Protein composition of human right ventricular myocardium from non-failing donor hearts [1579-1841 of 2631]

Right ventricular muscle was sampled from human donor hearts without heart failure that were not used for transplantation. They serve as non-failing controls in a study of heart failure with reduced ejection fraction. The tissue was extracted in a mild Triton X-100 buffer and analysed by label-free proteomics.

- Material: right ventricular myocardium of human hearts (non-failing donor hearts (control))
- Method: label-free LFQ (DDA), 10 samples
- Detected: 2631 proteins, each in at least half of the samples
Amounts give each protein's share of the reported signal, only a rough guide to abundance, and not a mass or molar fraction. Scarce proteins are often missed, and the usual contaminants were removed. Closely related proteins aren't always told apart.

gene	protein id	protein name	share (ppm)	seen in
DRG2	P55039	Developmentally-regulated GTP-binding protein 2	29	10/10
MAPKAPK3	Q16644	MAP kinase-activated protein kinase 3	29	10/10
ARPC5	O15511	Actin-related protein 2/3 complex subunit 5	29	10/10
FMC1	Q96HJ9	Protein FMC1 homolog	29	10/10
DBNL	Q9UJU6	Drebrin-like protein	29	10/10
API5	Q9BZZ5	Apoptosis inhibitor 5	29	9/10
ARF4	P18085	ADP-ribosylation factor 4	29	10/10
STXBP1	P61764	Syntaxin-binding protein 1	29	10/10
LASP1	Q14847	LIM and SH3 domain protein 1	28	10/10
PFKFB2	O60825	6-phosphofructo-2-kinase/fructose-2,6-bisphosphatase 2	28	10/10
DNAJB4	Q9UDY4	DnaJ homolog subfamily B member 4	28	10/10
YARS1	P54577	Tyrosine--tRNA ligase, cytoplasmic	28	10/10
MYH3	P11055	Myosin-3	28	7/10
MFN1	Q8IWA4	Mitofusin-1	28	10/10
C6orf136	Q5SQH8	Uncharacterized protein C6orf136	28	10/10
KYAT1	Q16773	Kynurenine--oxoglutarate transaminase 1	28	10/10
SRM	P19623	Spermidine synthase	28	10/10
PTPRM	P28827	Receptor-type tyrosine-protein phosphatase mu	28	6/10
TMEM223	A0PJW6	Transmembrane protein 223	28	6/10
MUL1	Q969V5	Mitochondrial ubiquitin ligase activator of NFKB 1	28	9/10
GPC1	P35052	Glypican-1	28	10/10
PHKA1	P46020	Phosphorylase b kinase regulatory subunit alpha, skeletal muscle isoform	28	8/10
PPM1K	Q8N3J5	Protein phosphatase Mn(2+)-dependent 1K	28	10/10
SMPX	Q9UHP9	Small muscular protein	28	7/10
GBP1	P32455	Guanylate-binding protein 1	28	10/10
HEXA	P06865	Beta-hexosaminidase subunit alpha	28	9/10
ISCA2	Q86U28	Iron-sulfur cluster assembly 2 homolog, mitochondrial	28	10/10
SEC24C	P53992	Protein transport protein Sec24C	28	10/10
UCHL5	Q9Y5K5	Ubiquitin carboxyl-terminal hydrolase isozyme L5	28	10/10
STX12	Q86Y82	Syntaxin-12	27	10/10
MAPDA	Q6DHV7	N6-Methyl-AMP deaminase	27	10/10
BCAP29	Q9UHQ4	B-cell receptor-associated protein 29	27	10/10
S100A11	P31949	Protein S100-A11	27	10/10
ACLY	P53396	ATP-citrate synthase	27	10/10
STK39	Q9UEW8	STE20/SPS1-related proline-alanine-rich protein kinase	27	10/10
TIMM23	O14925	Mitochondrial import inner membrane translocase subunit Tim23	27	10/10
EIF3L	Q9Y262	Eukaryotic translation initiation factor 3 subunit L	27	10/10
STK24	Q9Y6E0	Serine/threonine-protein kinase 24	27	10/10
FAF2	Q96CS3	FAS-associated factor 2	27	9/10
MRPL2	Q5T653	Large ribosomal subunit protein uL2m	27	10/10
ANP32B	Q92688	Acidic leucine-rich nuclear phosphoprotein 32 family member B	27	9/10
FUNDC1	Q8IVP5	FUN14 domain-containing protein 1	27	10/10
ADCY5	O95622	Adenylate cyclase type 5	27	10/10
VPS28	Q9UK41	Vacuolar protein sorting-associated protein 28 homolog	27	10/10
ANKRD1	Q15327	Ankyrin repeat domain-containing protein 1	27	10/10
DCTN6	O00399	Dynactin subunit 6	27	9/10
FLAD1	Q8NFF5	FAD synthase	27	10/10
TMX2	Q9Y320	Thioredoxin-related transmembrane protein 2	27	10/10
LGMN	Q99538	Legumain	27	7/10
IGKV2-24/IGKV2D-24	A0A0C4DH68	Immunoglobulin kappa variable 2-24	27	8/10
DHRS7	Q9Y394	Dehydrogenase/reductase SDR family member 7	27	10/10
VPS25	Q9BRG1	Vacuolar protein-sorting-associated protein 25	27	10/10
ACY1	Q03154	Aminoacylase-1	27	10/10
TMEM33	P57088	Transmembrane protein 33	27	10/10
STT3B	Q8TCJ2	Dolichyl-diphosphooligosaccharide--protein glycosyltransferase subunit STT3B	27	10/10
MAPT	P10636	Microtubule-associated protein tau	27	10/10
MESD	Q14696	LRP chaperone MESD	27	10/10
RHOT1	Q8IXI2	Mitochondrial Rho GTPase 1	27	10/10
SCRN1	Q12765	Secernin-1	27	10/10
RPS13	P62277	Small ribosomal subunit protein uS15	26	7/10
HNRNPF	P52597	Heterogeneous nuclear ribonucleoprotein F	26	9/10
TM9SF3	Q9HD45	Transmembrane 9 superfamily member 3	26	8/10
MRPL13	Q9BYD1	Large ribosomal subunit protein uL13m	26	10/10
NAPG	Q99747	Gamma-soluble NSF attachment protein	26	10/10
PLAA	Q9Y263	Phospholipase A-2-activating protein	26	10/10
PPP2R5D	Q14738	Serine/threonine-protein phosphatase 2A 56 kDa regulatory subunit delta isoform	26	10/10
EBP	Q15125	3-beta-hydroxysteroid-Delta(8),Delta(7)-isomerase	26	8/10
HINT3	Q9NQE9	Adenosine 5'-monophosphoramidase HINT3	26	9/10
PSMD5	Q16401	26S proteasome non-ATPase regulatory subunit 5	26	10/10
MRPL21	Q7Z2W9	Large ribosomal subunit protein bL21m	26	8/10
RRAD	P55042	GTP-binding protein RAD	26	10/10
TAX1BP3	O14907	Tax1-binding protein 3	26	5/10
SLC25A10	Q9UBX3	Mitochondrial dicarboxylate carrier	26	10/10
LSS	P48449	Lanosterol synthase	26	10/10
EIF4G2	P78344	Eukaryotic translation initiation factor 4 gamma 2	26	10/10
UBXN1	Q04323	UBX domain-containing protein 1	26	10/10
SNX6	Q9UNH7	Sorting nexin-6	26	10/10
UROD	P06132	Uroporphyrinogen decarboxylase	26	10/10
SURF1	Q15526	Surfeit locus protein 1	26	8/10
P0DOX3	P0DOX3	Immunoglobulin delta heavy chain	26	6/10
NUDT19	A8MXV4	Acyl-coenzyme A diphosphatase NUDT19	26	10/10
MDP1	Q86V88	Magnesium-dependent phosphatase 1	26	10/10
ERAP1	Q9NZ08	Endoplasmic reticulum aminopeptidase 1	26	10/10
METAP2	P50579	Methionine aminopeptidase 2	26	10/10
DHRS7B	Q6IAN0	Dehydrogenase/reductase SDR family member 7B	26	9/10
CFD	P00746	Complement factor D	26	9/10
HSDL1	Q3SXM5	Inactive hydroxysteroid dehydrogenase-like protein 1	25	10/10
RAB4A	P20338	Ras-related protein Rab-4A	25	10/10
PKIA	P61925	cAMP-dependent protein kinase inhibitor alpha	25	6/10
PGLYRP2	Q96PD5	N-acetylmuramoyl-L-alanine amidase	25	10/10
EIF3A	Q14152	Eukaryotic translation initiation factor 3 subunit A	25	9/10
POPDC2	Q9HBU9	Popeye domain-containing protein 2	25	10/10
UFC1	Q9Y3C8	Ubiquitin-fold modifier-conjugating enzyme 1	25	10/10
LRRC59	Q96AG4	Leucine-rich repeat-containing protein 59	25	10/10
NMT1	P30419	Glycylpeptide N-tetradecanoyltransferase 1	25	9/10
SKP1	P63208	S-phase kinase-associated protein 1	25	10/10
AP2B1	P63010	AP-2 complex subunit beta	25	10/10
KPNA6	O60684	Importin subunit alpha-7	25	8/10
TATDN1	Q6P1N9	Deoxyribonuclease TATDN1	25	10/10
TBCB	Q99426	Tubulin-folding cofactor B	25	10/10
SNX2	O60749	Sorting nexin-2	25	10/10
C8A	P07357	Complement component C8 alpha chain	25	9/10
OGA	O60502	Protein O-GlcNAcase	25	10/10
HSPB8	Q9UJY1	Heat shock protein beta-8	25	10/10
UQCC1	Q9NVA1	Ubiquinol-cytochrome c reductase complex assembly factor 1	25	9/10
HMBS	P08397	Porphobilinogen deaminase	25	10/10
ABAT	P80404	4-aminobutyrate aminotransferase, mitochondrial	25	10/10
PCYT1A	P49585	Choline-phosphate cytidylyltransferase A	25	10/10
EML1	O00423	Echinoderm microtubule-associated protein-like 1	25	10/10
ITPA	Q9BY32	Inosine triphosphate pyrophosphatase	25	9/10
TSG101	Q99816	Tumor susceptibility gene 101 protein	25	10/10
HSPA2	P54652	Heat shock-related 70 kDa protein 2	25	10/10
UBE2K	P61086	Ubiquitin-conjugating enzyme E2 K	24	10/10
SPHKAP	Q2M3C7	A-kinase anchor protein SPHKAP	24	10/10
SYNPO2	Q9UMS6	Synaptopodin-2	24	10/10
RUVBL1	Q9Y265	RuvB-like 1	24	10/10
EPB41L2	O43491	Band 4.1-like protein 2	24	10/10
TMED2	Q15363	Transmembrane emp24 domain-containing protein 2	24	10/10
PRKAG1	P54619	5'-AMP-activated protein kinase subunit gamma-1	24	10/10
FDX1	P10109	Adrenodoxin, mitochondrial	24	10/10
SKIC8	Q9GZS3	Superkiller complex protein 8	24	10/10
NUDC	Q9Y266	Nuclear migration protein nudC	24	10/10
RPS7	P62081	Small ribosomal subunit protein eS7	24	9/10
UBXN6	Q9BZV1	UBX domain-containing protein 6	24	10/10
CCS	O14618	Copper chaperone for superoxide dismutase	24	10/10
SEPTIN8	Q92599	Septin-8	24	10/10
NOMO1	Q15155	BOS complex subunit NOMO1	24	10/10
RBBP4	Q09028	Histone-binding protein RBBP4	24	9/10
FKBP4	Q02790	Peptidyl-prolyl cis-trans isomerase FKBP4	24	10/10
APOA4	P06727	Apolipoprotein A-IV	24	10/10
HOOK3	Q86VS8	Protein Hook homolog 3	24	10/10
VCAN	P13611	Versican core protein	24	9/10
NTMT1	Q9BV86	N-terminal Xaa-Pro-Lys N-methyltransferase 1	24	10/10
BTF3	P20290	Transcription factor BTF3	24	10/10
PGM3	O95394	Phosphoacetylglucosamine mutase	24	10/10
DHX15	O43143	ATP-dependent RNA helicase DHX15	24	10/10
GLS	O94925	Glutaminase kidney isoform, mitochondrial	24	10/10
CD163	Q86VB7	Scavenger receptor cysteine-rich type 1 protein M130	24	10/10
CISD2	Q8N5K1	CDGSH iron-sulfur domain-containing protein 2	24	10/10
HPCAL1	P37235	Hippocalcin-like protein 1	24	10/10
THAP4	Q8WY91	Peroxynitrite isomerase THAP4	24	10/10
GLRX3	O76003	Glutaredoxin-3	23	10/10
OSBP	P22059	Oxysterol-binding protein 1	23	10/10
SAMHD1	Q9Y3Z3	Deoxynucleoside triphosphate triphosphohydrolase SAMHD1	23	10/10
VPS36	Q86VN1	Vacuolar protein-sorting-associated protein 36	23	10/10
ALDH1A2	O94788	Retinal dehydrogenase 2	23	8/10
TRIM54/TRIM63	Q9BYV2	Tripartite motif-containing protein 54	23	6/10
HNRNPA0	Q13151	Heterogeneous nuclear ribonucleoprotein A0	23	9/10
P4HA1	P13674	Prolyl 4-hydroxylase subunit alpha-1	23	10/10
BGN	P21810	Biglycan	23	8/10
PSMD10	O75832	26S proteasome non-ATPase regulatory subunit 10	23	7/10
SEC31A	O94979	Protein transport protein Sec31A	23	10/10
MRPL15	Q9P015	Large ribosomal subunit protein uL15m	23	10/10
FNTB	P49356	Protein farnesyltransferase subunit beta	23	9/10
LYPLA2	O95372	Acyl-protein thioesterase 2	23	10/10
RCN1	Q15293	Reticulocalbin-1	23	10/10
LSM2	Q9Y333	U6 snRNA-associated Sm-like protein LSm2	23	7/10
GORASP2	Q9H8Y8	Golgi reassembly-stacking protein 2	23	10/10
GMPR	P36959	GMP reductase 1	23	10/10
EIF4E	P06730	Eukaryotic translation initiation factor 4E	23	10/10
MRPS34	P82930	Small ribosomal subunit protein mS34	23	10/10
ACSL4	O60488	Long-chain-fatty-acid--CoA ligase 4	23	10/10
TMED7	Q9Y3B3	Transmembrane emp24 domain-containing protein 7	23	10/10
UBAC1	Q9BSL1	Ubiquitin-associated domain-containing protein 1	23	8/10
SERPINA7	P05543	Thyroxine-binding globulin	23	10/10
C2	P06681	Complement C2	23	10/10
PLVAP	Q9BX97	Plasmalemma vesicle-associated protein	23	8/10
H4C1	P62805	Histone H4	23	9/10
TTLL12	Q14166	Tubulin--tyrosine ligase-like protein 12	23	10/10
SEC13	P55735	Protein SEC13 homolog	23	10/10
MRPS30	Q9NP92	Large ribosomal subunit protein mL65	23	10/10
G6PD	P11413	Glucose-6-phosphate 1-dehydrogenase	23	9/10
HLA-C	P10321	HLA class I histocompatibility antigen, C alpha chain	23	9/10
FAM210A	Q96ND0	Protein FAM210A	23	10/10
ESYT2	A0FGR8	Extended synaptotagmin-2	23	10/10
PON1	P27169	Serum paraoxonase/arylesterase 1	23	9/10
SULT1A1/SULT1A2	P50225	Sulfotransferase 1A1	23	10/10
LRSAM1	Q6UWE0	E3 ubiquitin-protein ligase LRSAM1	22	10/10
BAG6	P46379	Large proline-rich protein BAG6	22	10/10
SURF4	O15260	Surfeit locus protein 4	22	10/10
PPME1	Q9Y570	Protein phosphatase methylesterase 1	22	10/10
UBE2O	Q9C0C9	(E3-independent) E2 ubiquitin-conjugating enzyme	22	10/10
SLC25A42	Q86VD7	Mitochondrial coenzyme A transporter SLC25A42	22	9/10
MYLK	Q15746	Myosin light chain kinase, smooth muscle	22	10/10
MRPS18B	Q9Y676	Small ribosomal subunit protein mS40	22	10/10
PHKB	Q93100	Phosphorylase b kinase regulatory subunit beta	22	8/10
CAVIN4	Q5BKX8	Caveolae-associated protein 4	22	10/10
CYGB	Q8WWM9	Cytoglobin	22	10/10
MAVS	Q7Z434	Mitochondrial antiviral-signaling protein	22	10/10
SSR4	P51571	Translocon-associated protein subunit delta	22	9/10
LPL	P06858	Lipoprotein lipase	22	10/10
NUDT6	P53370	Nucleoside diphosphate-linked moiety X motif 6	22	10/10
TRIM28	Q13263	Transcription intermediary factor 1-beta	22	9/10
SDCBP	O00560	Syntenin-1	22	10/10
TMEM126A	Q9H061	Transmembrane protein 126A	22	10/10
GGCT	O75223	Gamma-glutamylcyclotransferase	22	10/10
COA1	Q9GZY4	Cytochrome c oxidase assembly factor 1 homolog	22	9/10
DNAJC3	Q13217	DnaJ homolog subfamily C member 3	22	8/10
PRPS1/PRPS2	P60891	Ribose-phosphate pyrophosphokinase 1	22	10/10
UBR4	Q5T4S7	E3 ubiquitin-protein ligase UBR4	22	10/10
JPH2	Q9BR39	Junctophilin-2	22	10/10
DUT	P33316	Deoxyuridine 5'-triphosphate nucleotidohydrolase, mitochondrial	22	10/10
DHODH	Q02127	Dihydroorotate dehydrogenase (quinone), mitochondrial	21	10/10
NDUFAF7	Q7L592	Protein arginine methyltransferase NDUFAF7, mitochondrial	21	10/10
RRBP1	Q9P2E9	Ribosome-binding protein 1	21	10/10
CRYL1	Q9Y2S2	Lambda-crystallin homolog	21	10/10
OPTN	Q96CV9	Optineurin	21	7/10
KANK2	Q63ZY3	KN motif and ankyrin repeat domain-containing protein 2	21	9/10
EIF1AY/EIF1AX	O14602	Eukaryotic translation initiation factor 1A, Y-chromosomal	21	10/10
GALM	Q96C23	Galactose mutarotase	21	9/10
WBP2	Q969T9	WW domain-binding protein 2	21	10/10
STT3A	P46977	Dolichyl-diphosphooligosaccharide--protein glycosyltransferase subunit STT3A	21	8/10
MRPL3	P09001	Large ribosomal subunit protein uL3m	21	8/10
LNPK	Q9C0E8	Endoplasmic reticulum junction formation protein lunapark	21	10/10
ILF2	Q12905	Interleukin enhancer-binding factor 2	21	10/10
STAM	Q92783	Signal transducing adapter molecule 1	21	8/10
NDUFAF1	Q9Y375	Complex I intermediate-associated protein 30, mitochondrial	21	10/10
EIF6	P56537	Eukaryotic translation initiation factor 6	21	8/10
CACNA2D1	P54289	Voltage-dependent calcium channel subunit alpha-2/delta-1	21	10/10
AASDHPPT	Q9NRN7	L-aminoadipate-semialdehyde dehydrogenase-phosphopantetheinyl transferase	21	10/10
S100A13	Q99584	Protein S100-A13	21	9/10
MRPL38	Q96DV4	Large ribosomal subunit protein mL38	21	10/10
AHCYL1/AHCYL2	O43865	S-adenosylhomocysteine hydrolase-like protein 1	21	10/10
EPN1	Q9Y6I3	Epsin-1	21	10/10
RBP1	P09455	Retinol-binding protein 1	21	9/10
MRPS16	Q9Y3D3	Small ribosomal subunit protein bS16m	21	10/10
CHDH	Q8NE62	Choline dehydrogenase, mitochondrial	21	10/10
PERM1	Q5SV97	PGC-1 and ERR-induced regulator in muscle protein 1	21	10/10
POR	P16435	NADPH--cytochrome P450 reductase	21	10/10
PLEC	Q15149	Plectin	21	10/10
CA3	P07451	Carbonic anhydrase 3	21	10/10
NUDT8	Q8WV74	Mitochondrial coenzyme A diphosphatase NUDT8	21	9/10
SYPL2	Q5VXT5	Synaptophysin-like protein 2	21	8/10
CUL3	Q13618	Cullin-3	21	10/10
ATP5MC1/ATP5MC2/ATP5MC3	P05496	ATP synthase F(0) complex subunit C1, mitochondrial	21	10/10
GNA13	Q14344	Guanine nucleotide-binding protein subunit alpha-13	21	10/10
CORO1B	Q9BR76	Coronin-1B	21	10/10
MOV10	Q9HCE1	Helicase MOV-10	21	10/10
FKBP5	Q13451	Peptidyl-prolyl cis-trans isomerase FKBP5	20	10/10
VASP	P50552	Vasodilator-stimulated phosphoprotein	20	10/10
STXBP3	O00186	Syntaxin-binding protein 3	20	10/10
PYGL	P06737	Glycogen phosphorylase, liver form	20	9/10
SEPHS1	P49903	Selenide, water dikinase 1	20	7/10
PLIN2	Q99541	Perilipin-2	20	10/10
MYO1C	O00159	Unconventional myosin-Ic	20	10/10
ADRM1	Q16186	Proteasomal ubiquitin receptor ADRM1	20	10/10
SORBS1	Q9BX66	Sorbin and SH3 domain-containing protein 1	20	10/10
EIF3M	Q7L2H7	Eukaryotic translation initiation factor 3 subunit M	20	8/10
SELENOW	P63302	Selenoprotein W	20	9/10
PODXL	O00592	Podocalyxin	20	10/10
HNRNPUL1	Q9BUJ2	Heterogeneous nuclear ribonucleoprotein U-like protein 1	20	10/10
TIMM29	Q9BSF4	Mitochondrial import inner membrane translocase subunit Tim29	20	9/10
ITGAV	P06756	Integrin alpha-V	20	9/10
RBBP9	O75884	Serine hydrolase RBBP9	20	10/10
HSPBP1	Q9NZL4	Hsp70-binding protein 1	20	10/10
SERPIND1	P05546	Heparin cofactor 2	20	10/10
PCBD2	Q9H0N5	Pterin-4-alpha-carbinolamine dehydratase 2	20	10/10
MRPL39	Q9NYK5	Large ribosomal subunit protein mL39	20	10/10
DDX6	P26196	Probable ATP-dependent RNA helicase DDX6	20	10/10
CBX3	Q13185	Chromobox protein homolog 3	20	10/10
NEK9	Q8TD19	Serine/threonine-protein kinase Nek9	20	10/10
CKAP5	Q14008	Cytoskeleton-associated protein 5	20	10/10
DNM3	Q9UQ16	Dynamin-3	20	8/10